**GLYMA_13G072500 – Nudix hydrolase domain-containing protein, Glycine max [A0A0R0GRC9]**

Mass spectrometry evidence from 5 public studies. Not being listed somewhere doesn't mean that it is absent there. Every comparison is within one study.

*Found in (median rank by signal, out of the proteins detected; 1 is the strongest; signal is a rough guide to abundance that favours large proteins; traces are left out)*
• root — rank 1200 of 5500 (1 study)
• leaf — rank 1500 of 4500 (2 studies, 1100 to 2000)
• alternative protein food — rank 2200 of 4300 (1 study)
• radicle — rank 2000 of 3100 (1 study)